# Saccharomyces cerevisiae DST1 Transcription elongation factor S-II

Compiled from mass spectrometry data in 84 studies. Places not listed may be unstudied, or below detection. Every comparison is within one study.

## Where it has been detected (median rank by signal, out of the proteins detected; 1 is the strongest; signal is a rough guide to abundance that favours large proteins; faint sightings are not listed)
cultured cells | no. 850 of 3200 (75 studies, middle half 690 to 1200)
colonies | no. 1200 of 2500 (1 study)

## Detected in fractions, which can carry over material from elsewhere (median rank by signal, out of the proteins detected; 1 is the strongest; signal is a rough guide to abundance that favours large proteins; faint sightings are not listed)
cultured cells, 78,000 g pellet | no. 370 of 2800 (1 study)
cultured cells, crude membranes | no. 430 of 3500 (1 study)
cultured cells, soluble fraction | no. 590 of 2400 (2 studies, 570 to 600)
cultured cells, nucleus | no. 710 of 3300 (1 study)
cultured cells, insoluble fraction | no. 660 of 2800 (1 study)
cultured cells, 24,000 g pellet | no. 780 of 3400 (1 study)
cultured cells, chromatin | no. 890 of 4300 (2 studies, 500 to 1300)
cultured cells, cytosol | no. 730 of 2600 (1 study)

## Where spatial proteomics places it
nucleus | yeast cells

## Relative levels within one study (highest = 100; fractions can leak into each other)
fractions of cultured cells: crude membranes 100, whole 91, carbonate-washed membranes 24, ER membranes, Rtn1 immunoisolation 23
fractions of cultured cells: 78,000 g pellet 100, cytosol 51, 24,000 g pellet 47, 1,000 g pellet 38, down to 6,000 g pellet 28

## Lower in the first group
Saccharomyces cerevisiae chemostat cultures at dilution rate 0.2 per hour | nitrogen limitation (C/N 30) vs carbon limitation | 1.4-fold (n=2)
Saccharomyces cerevisiae chemostat cultures at dilution rate 0.2 per hour | nitrogen limitation (C/N 50) vs carbon limitation | 1.6-fold (n=2)
Saccharomyces cerevisiae cells | 42 °C for 60 min vs 25 °C, Hsf1-depleted Msn2/4-deleted cells | 2.4-fold (n=3)

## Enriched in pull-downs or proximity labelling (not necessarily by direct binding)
TAP-tag purifications from Saccharomyces cerevisiae cells vs total protein extract of Saccharomyces cerevisiae cells | Pab1-TAP pull-down vs total extract | 11-fold (n=3)

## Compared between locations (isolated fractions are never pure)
high-speed sedimentation fractions of cross-linked lysate of Saccharomyces cerevisiae cells expressing Myc-tagged Tpk3 | pellet vs supernatant fraction, unstressed | 4.3-fold higher (n=3)
Saccharomyces cerevisiae cells expressing Elo3 bait grown in SCD complete medium | Elo3-isolated ER membranes vs whole cell lysate | 1.9-fold lower (n=3)
Saccharomyces cerevisiae cells expressing Rtn1 bait grown in SCD complete medium | Rtn1-isolated ER membranes vs whole cell lysate | 2-fold lower (n=3)

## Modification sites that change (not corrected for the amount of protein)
T224 phosphorylation (P07273): Saccharomyces cerevisiae wild-type cells grown in synthetic dextrose complete medium | nitrogen starvation vs exponential growth, wild type | 1.8-fold higher (n=6)